# ybeY – Endoribonuclease YbeY, Staphylococcus aureus

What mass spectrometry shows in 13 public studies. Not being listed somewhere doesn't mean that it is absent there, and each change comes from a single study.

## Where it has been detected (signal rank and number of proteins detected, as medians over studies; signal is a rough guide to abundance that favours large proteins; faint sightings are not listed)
  cultured cells  rank 730 of 1400 (13 studies, middle half 500 to 880)

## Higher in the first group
  growth in milk vs growth on bovine serum [Staphylococcus aureus JE2 (MRSA) cultures grown on agar]: 2.6-fold (n=5)

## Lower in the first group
  growth on bovine serum vs growth on BHI [Staphylococcus aureus JE2 (MRSA) cultures grown on agar]: 2.1-fold (n=5)